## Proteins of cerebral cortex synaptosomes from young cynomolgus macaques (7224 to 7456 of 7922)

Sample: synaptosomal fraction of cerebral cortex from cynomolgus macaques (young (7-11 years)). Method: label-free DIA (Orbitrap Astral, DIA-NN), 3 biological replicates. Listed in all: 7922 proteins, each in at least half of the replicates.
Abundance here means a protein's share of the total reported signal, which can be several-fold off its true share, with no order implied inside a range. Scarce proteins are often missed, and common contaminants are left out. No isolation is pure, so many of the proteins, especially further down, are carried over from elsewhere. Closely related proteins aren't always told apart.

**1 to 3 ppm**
- A0A2K5V5D2 (Tetraspanin)
- A0A2K5VTF5 (NADP-dependent oxidoreductase domain-containing protein)
- A0A2K5VWF2 (Protein N-lysine methyltransferase METTL21A)
- A0A2K5VXH6 (Protein IMPACT)
- A0A2K5W0H5 (Broad substrate specificity ATP-binding cassette transporter ABCG2)
- A0A2K5WDD8 (C3H1-type domain-containing protein)
- A0A7N9CXA6 (Heparan-sulfate 6-O-sulfotransferase)
- A0A7N9D9X0 (Guided entry of tail-anchored proteins factor 1)
- A0A7N9DAR5 (KH-like RNA-binding domain-containing protein)
- ABHD18 (Abhydrolase domain containing 18) [A0A7N9IBI3]
- ABI3BP (ABI family member 3 binding protein) [A0A2K5VEX9]
- ACSM3 (medium-chain acyl-CoA ligase) [A0A2K5UN34]
- ACVR1C (receptor protein serine/threonine kinase) [A0A2K5VZP2]
- ACY3 (N-acyl-aromatic-L-amino acid amidohydrolase) [A0A7N9CEJ4]
- ADA2 (adenosine deaminase) [A0A2K5X3X6]
- ADARB1 (Adenosine deaminase RNA specific B1) [A0A2K5UG03]
- AFAP1 (Actin filament associated protein 1) [A0A7N9D5K8]
- AHCTF1 (AT-hook containing transcription factor 1) [A0A2K5TQY6]
- ALKBH3 (AlkB homolog 3, alpha-ketoglutarate dependent dioxygenase) [A0A7N9IDR4]
- ANKRD39 (Ankyrin repeat domain 39) [A0A2K5TV77]
- ANKZF1 (Ankyrin repeat and zinc finger peptidyl tRNA hydrolase 1) [A0A2K5W6P2]
- AREL1 (HECT-type E3 ubiquitin transferase) [A0A2K5U5A2]
- ARHGAP10 (Rho GTPase activating protein 10) [A0A2K5WZC9]
- ARHGEF10 (Rho guanine nucleotide exchange factor 10) [A0A7N9CRH3]
- ARHGEF26 (Rho guanine nucleotide exchange factor 26) [A0A2K5UT16]
- ASCC3 (Activating signal cointegrator 1 complex subunit 3) [A0A2K5TXM7]
- ATG4C (Cysteine protease) [G7NW13]
- ATP2A3 (Calcium-transporting ATPase) [A0A2K5U821]
- B4GALNT4 (Beta-1,4-N-acetylgalactosaminyltransferase) [A0A2K5X3I7]
- BLNK (B cell linker) [A0A2K5VE34]
- BMPR1A (receptor protein serine/threonine kinase) [A0A2K5U1M3]
- C1GALT1C1 (C1GALT1 specific chaperone 1) [G7Q3M0]
- C1orf216 (Chromosome 1 open reading frame 216) [G7NTH3]
- CALCRL (Calcitonin gene-related peptide type 1 receptor) [A0A2K5VQ71]
- CAMTA1 (Calmodulin binding transcription activator 1) [A0A2K5V9E6]
- CAV2 (Caveolin) [A0A7N9CZT7]
- CCNDBP1 (Cyclin-D1-binding protein 1) [Q4R809]
- CCR1 (C-C chemokine receptor type 1) [Q2Y2P0]
- CDK19 (Cyclin dependent kinase 19) [A0A2K5VZR3]
- CEP192 (Centrosomal protein 192) [A0A2K5TW22]
- CEP350 (Centrosomal protein 350) [G7NU01]
- CHCHD7 (Coiled-coil-helix-coiled-coil-helix domain-containing protein 7) [Q8SPI2]
- CNOT6 (poly(A)-specific ribonuclease) [G7P737]
- CNTROB (Centrobin, centriole duplication and spindle assembly protein) [G7PTJ8]
- COBLL1 (Cordon-bleu WH2 repeat protein like 1) [A0A7N9CXW9]
- CPSF2 (Cleavage and polyadenylation specificity factor subunit 2) [G7PBB8]
- CSGALNACT1 (Hexosyltransferase) [A0A2K5VQY9]
- DCBLD1 (Discoidin, CUB and LCCL domain containing 1) [A0A2K5V661]
- DENND1C (DENN domain containing 1C) [A0A2K5UZ98]
- DENND6B (DENN domain containing 6B) [A0A2K5X621]
- DNAJC27 (DnaJ homolog subfamily C member 27) [A0A7N9IHN1]
- DPF3 (Double PHD fingers 3) [A0A2K5V7Q0]
- DRP2 (Dystrophin related protein 2) [A0A2K5U910]
- EEF2K (Eukaryotic elongation factor 2 kinase) [G7Q0P5]
- EGM_01528 (Uncharacterized protein) [G7NWF2]
- EGM_09687 (Galectin) [G7PXH4]
- EGM_15122 (General transcription factor IIH subunit) [A0A2K5U6X1]
- EHMT2 (Euchromatic histone lysine methyltransferase 2) [A0A2K5V133]
- ELMOD3 (ELMO domain containing 3) [A0A2K5V5K9]
- ENGASE (mannosyl-glycoprotein endo-beta-N-acetylglucosaminidase) [A0A2K5WE48]
- ERBB2 (Receptor protein-tyrosine kinase) [A0A2K5WUF7]
- ERCC2 (General transcription and DNA repair factor IIH helicase subunit XPD) [A0A2K5WL96]
- EXT2 (Exostosin glycosyltransferase 2) [A0A2K5VGE1]
- FAM135A (Family with sequence similarity 135 member A) [A0A2K5TX22]
- FBXL4 (F-box and leucine rich repeat protein 4) [G7P432]
- FLVCR1 (FLVCR heme transporter 1) [A0A2K5UZD8]
- FNBP4 (Formin binding protein 4) [A0A2K5VTG7]
- FUOM (L-fucose mutarotase) [A0A2K5U9A1]
- G7PD16 (Protein tyrosine phosphatase type IVA 3)
- GABPA (GA binding protein transcription factor subunit alpha) [G7P1M5]
- GALNT13 (Polypeptide N-acetylgalactosaminyltransferase) [A0A2K5VE99]
- GLRA2 (Glycine receptor alpha 2) [A0A7N9IDE3]
- GLRB (Glycine receptor beta) [G7P6H0]
- GPAT3 (Glycerol-3-phosphate acyltransferase 3) [A0A7N9CP96]
- GPR180 (G protein-coupled receptor 180) [G7PVL1]
- GRTP1 (Growth hormone regulated TBC protein 1) [A0A2K5X1W9]
- GTF3C4 (General transcription factor IIIC subunit 4) [A0A7N9D9E1]
- H6PD (Hexose-6-phosphate dehydrogenase/glucose 1-dehydrogenase) [A0A7N9CU93]
- HDAC9 (Histone deacetylase) [G7P0S6]
- HERPUD1 (Homocysteine inducible ER protein with ubiquitin like domain 1) [A0A2K5WG62]
- HMOX1 (Heme oxygenase 1) [G7PFA6]
- HSD11B1 (11-beta-hydroxysteroid dehydrogenase 1) [G7NUN8]
- IFI35 (Interferon induced protein 35) [A0A2K5WUP3]
- IFI44 (Interferon induced protein 44) [A0A2K5WJ74]
- IFT122 (Intraflagellar transport protein 122 homolog) [A0A2K5URI3]
- INSYN2A (Inhibitory synaptic factor 2A) [A0A2K5W3T8]
- INTS13 (Integrator complex subunit 13) [A0A2K5WWM0]
- IRAK3 (Interleukin 1 receptor associated kinase 3) [A0A2K5TQB0]
- ITFG2 (Integrin alpha FG-GAP repeat containing 2) [A0A2K5TY59]
- ITM2A (Integral membrane protein 2) [A0A2K5WK62]
- KCNK10 (Potassium two pore domain channel subfamily K member 10) [A0A2K5W220]
- KLHL20 (Kelch like family member 20) [G7NVI1]
- KLHL29 (Kelch like family member 29) [A0A2K5U0T4]
- KLHL8 (Kelch like family member 8) [G7P5V2]
- LEO1 (RNA polymerase-associated protein LEO1) [A0A2K5V0A2]
- LHFPL3 (LHFPL tetraspan subfamily member 3) [A0A2K5U7A4]
- LMLN (Leishmanolysin-like peptidase) [A0A2K5UX14]
- LRMDA (Leucine rich melanocyte differentiation associated) [A0A2K5V522]
- LRP11 (Seven cysteines N-terminal domain-containing protein) [A0A7N9IAE6]
- LYAR (Ly1 antibody reactive) [A0A2K5V2R1]
- MAF1 (Repressor of RNA polymerase III transcription MAF1) [G7PDA0]
- MAGT1 (Magnesium transporter protein 1) [A0A2K5UWR5]
- MARCHF6 (RING-type E3 ubiquitin transferase) [A0A2K5U0R6]
- MASP1 (MBL associated serine protease 1) [A0A2K5W2F7]
- MAST2 (non-specific serine/threonine protein kinase) [A0A7N9C7X1]
- MAX (Protein max) [A0A7N9D9C6]
- MED20 (Mediator of RNA polymerase II transcription subunit 20) [Q4R4S8]
- MEF2A (Myocyte enhancer factor 2A) [A0A2K5VXV0]
- MID1 (E3 ubiquitin-protein ligase Midline-1) [G7Q274]
- MOSPD3 (Motile sperm domain containing 3) [A0A2K5VPS6]
- MPO (Myeloperoxidase) [A0A2K5UPZ9]
- MRS2 (Magnesium transporter MRS2 homolog, mitochondrial) [Q4R4M1]
- MSH3 (MutS homolog 3) [A0A2K5VI36]
- MSH6 (DNA mismatch repair protein) [A0A2K5U6E5]
- NAV2 (Neuron navigator 2) [A0A2K5TYZ0]
- NBR1 (NBR1 autophagy cargo receptor) [A0A7N9CRT1]
- NCKAP5L (NCK associated protein 5 like) [G7PHT6]
- NCOA2 (Nuclear receptor coactivator) [A0A2K5UID3]
- NDP (Norrin) [Q60HE4]
- NEDD4 (HECT-type E3 ubiquitin transferase) [A0A7N9CQB9]
- NHEJ1 (Non-homologous end-joining factor 1) [A0A2K5TS65]
- NPR2 (Guanylate cyclase) [A0A2K5WQM7]
- NR3C1 (Glucocorticoid receptor) [G7P8J4]
- NRG2 (Neuregulin 2) [A0A7N9ICB2]
- NUP37 (Nucleoporin 37) [G7PJB7]
- ORC4 (Origin recognition complex subunit 4) [G7PKJ5]
- PAPOLA (Poly(A) polymerase) [A0A2K5TXH2]
- PARD3B (Par-3 family cell polarity regulator beta) [A0A2K5VK86]
- PARP2 (Poly [ADP-ribose] polymerase) [A0A7N9IF30]
- PCDH20 (Protocadherin 20) [A0A2K5TVR0]
- PCIF1 (Phosphorylated CTD interacting factor 1) [A0A7N9DH78]
- PDP2 (Pyruvate dehydrogenase phosphatase catalytic subunit 2) [G7Q1C0]
- PELI2 (E3 ubiquitin-protein ligase pellino homolog) [A0A2K5TL12]
- PEX10 (Peroxisome biogenesis factor 10) [Q8HXW8]
- PHF14 (PHD finger protein 14) [A0A7N9DAU6]
- PIGB (Mannosyltransferase) [A0A2K5WDT4]
- PIGO (GPI ethanolamine phosphate transferase 3) [G7PS15]
- PJA1 (Praja ring finger ubiquitin ligase 1) [A0A7N9CGP7]
- PLAT (Plasminogen activator) [A0A2K5VX93]
- PLD1 (Phospholipase) [A0A2K5W7W7]
- PLEKHG3 (Pleckstrin homology and RhoGEF domain containing G3) [A0A2K5VAN6]
- PLIN5 (Perilipin-5) [A0A2K5X6B3]
- POLR3D (RNA polymerase III subunit D) [G7PCV0]
- POLR3F (DNA-directed RNA polymerase III subunit RPC6) [G7PH18]
- PPFIBP1 (PPFIA binding protein 1) [A0A2K5W4A5]
- PRKD1 (Serine/threonine-protein kinase) [A0A2K5WZN0]
- PRPF18 (Pre-mRNA-splicing factor 18) [G7PEE5]
- PRPF3 (U4/U6 small nuclear ribonucleoprotein Prp3) [A0A2K5WYM8]
- PRPF38A (Pre-mRNA-splicing factor 38A) [Q8HXH6]
- PSME4 (Proteasome activator subunit 4) [A0A2K5WBG2]
- PTBP3 (Polypyrimidine tract binding protein 3) [A0A2K5WVG7]
- PTPN14 (Tyrosine-protein phosphatase non-receptor type) [A0A2K5TUM3]
- PXYLP1 (2-phosphoxylose phosphatase 1) [G7P019]
- PYROXD2 (Pyridine nucleotide-disulphide oxidoreductase domain 2) [A0A2K5TJ69]
- RAB39A (RAB39A, member RAS oncogene family) [A0A2K5VG96]
- RAPGEF3 (Rap guanine nucleotide exchange factor 3) [A0A2K5WF10]
- RBBP5 (RB binding protein 5, histone lysine methyltransferase complex subunit) [A0A2K5WQ72]
- RCOR1 (REST corepressor 1) [A0A2K5WKG2]
- RCOR3 (REST corepressor 3) [G7NUM7]
- RET (Proto-oncogene tyrosine-protein kinase receptor Ret) [A0A2K5V8L5]
- RFC1 (Replication factor C subunit 1) [A0A2K5VXM7]
- RGL2 (Ral guanine nucleotide dissociation stimulator like 2) [A0A2K5X4V3]
- RIOK2 (non-specific serine/threonine protein kinase) [A0A7N9CQN0]
- RIPOR2 (Rho family-interacting cell polarization regulator 2) [A0A7N9CKA8]
- RNASEH1 (Ribonuclease H1) [A0A2K5TLI4]
- RNASEH2A (Ribonuclease) [A0A7N9IAX6]
- RNASEH2C (Ribonuclease H2 subunit C) [A0A2K5WKN9]
- RNF216 (Ring finger protein 216) [A0A2K5WEL7]
- RNF5 (E3 ubiquitin-protein ligase RNF) [A0A2K5V7H0]
- RP9 (RP9 pre-mRNA splicing factor) [A0A2K5TU51]
- RPAP2 (RNA polymerase II subunit B1 CTD phosphatase RPAP2 homolog) [G8F395]
- RPUSD4 (Pseudouridylate synthase RPUSD4, mitochondrial) [A0A2K5X4E8]
- RSF1 (Remodeling and spacing factor 1) [A0A2K5TWL9]
- RSL1D1 (Ribosomal L1 domain containing 1) [A0A7N9D275]
- RSPO2 (R-spondin 2) [G7PCH9]
- RTP1 (Receptor-transporting protein 1) [Q95JK0]
- RUBCN (Rubicon autophagy regulator) [A0A2K5TV67]
- SAMD4B (Sterile alpha motif domain containing 4B) [G7PXJ3]
- SCAF8 (SR-related CTD associated factor 8) [A0A2K5V416]
- SFSWAP (Splicing factor SWAP) [A0A2K5U1G8]
- SH3BP4 (SH3 domain binding protein 4) [A0A2K5WM65]
- SIGLEC10 (Sialic acid binding Ig like lectin 10) [A0A2K5WBX8]
- SLC1A1 (Amino acid transporter) [A0A2K5WL67]
- SLC25A17 (Solute carrier family 25 member 17) [A0A2K5VCR3]
- SLC25A33 (Solute carrier family 25 member 33) [A0A2K5TLP9]
- SLC27A3 (long-chain-fatty-acid--CoA ligase) [A0A2K5W035]
- SLC2A11 (Solute carrier family 2 member 11) [A0A2K5VQJ5]
- SLC45A4 (Solute carrier family 45 member 4) [A0A2K5W084]
- SLC4A5 (Anion exchange protein) [A0A2K5VS47]
- SMAD3 (Mothers against decapentaplegic homolog) [A0A2K5TVQ9]
- SPRY3 (Sprouty RTK signaling antagonist 3) [G7Q242]
- SSTR2 (Somatostatin receptor type 2) [A0A2K5UNX5]
- ST7 (Suppressor of tumorigenicity 7 protein) [Q2PG42]
- STEAP3 (STEAP3 metalloreductase) [A0A2K5W645]
- SYT14 (Synaptotagmin 14) [A0A2K5W3C8]
- TACR3 (Neuromedin-K receptor) [A0A2K5X9Q2]
- TASOR (Transcription activation suppressor) [A0A2K5TY11]
- TBC1D2B (TBC1 domain family member 2B) [A0A2K5UVJ9]
- TCIRG1 (V-type proton ATPase subunit a) [A0A2K5UQX2]
- TCTN2 (Tectonic family member 2) [A0A2K5UYQ3]
- TIMP3 (Metalloproteinase inhibitor 3) [P61269]
- TLR2 (Toll-like receptor 2) [Q95M53]
- TMEM101 (Transmembrane protein 101) [G7PUY9]
- TMEM17 (Transmembrane protein 17) [A0A7N9IHF4]
- TMEM175 (Endosomal/lysosomal proton channel TMEM175) [A0A7N9IFN1]
- TMEM219 (Transmembrane protein 219) [A0A2K5X699]
- TMEM41A (Transmembrane protein 41A) [A0A2K5WJR5]
- TNFAIP2 (TNF alpha induced protein 2) [A0A2K5TJU2]
- TOP2A (DNA topoisomerase 2) [A0A2K5VKA0]
- TOP3A (DNA topoisomerase) [A0A2K5VKN3]
- TRHR (Thyrotropin-releasing hormone receptor) [A0A2K5UTF6]
- TRIM26 (Tripartite motif-containing protein 26) [A0A2K5UN48]
- TRMT9B (tRNA methyltransferase 9B (putative)) [A0A7N9IC55]
- TRO (Trophinin) [A0A2K5X753]
- TRPC4 (Transient receptor potential cation channel subfamily C member 4) [G7PW20]
- TTC3 (RING-type E3 ubiquitin transferase) [A0A2K5WQM5]
- TTC30A (Tetratricopeptide repeat protein 30) [A0A2K5UG69]
- TXNRD3 (thioredoxin-disulfide reductase) [A0A2K5U7D4]
- UBA7 (Ubiquitin like modifier activating enzyme 7) [A0A2K5VEG2]
- UBXN8 (UBX domain protein 8) [A0A2K5WNT5]
- UNC5B (Netrin receptor UNC5) [A0A2K5VIX7]
- USP22 (Ubiquitin carboxyl-terminal hydrolase) [A0A2K5X8G9]
- USP40 (Ubiquitin specific peptidase 40) [A0A7N9IDD2]
- USP9Y (ubiquitinyl hydrolase 1) [A0A7N9C6Y2]
- VAV2 (Vav guanine nucleotide exchange factor 2) [A0A2K5WDK8]
- VRK1 (non-specific serine/threonine protein kinase) [G7PBF9]
- VSIG4 (V-set and immunoglobulin domain containing 4) [A0A7N9D9P6]
- WDR4 (WD repeat domain 4) [A0A7N9D2H7]
- WRAP73 (WD repeat containing, antisense to TP73) [G7NTA6]
- WTAP (Pre-mRNA-splicing regulator WTAP) [A0A7N9I9L6]
- XYLT1 (Xylosyltransferase 1) [A0A2K5VY19]
- YPEL4 (Protein yippee-like) [A0A7N9CZZ2]
- ZEB2 (Zinc finger E-box binding homeobox 2) [A0A2K5URS4]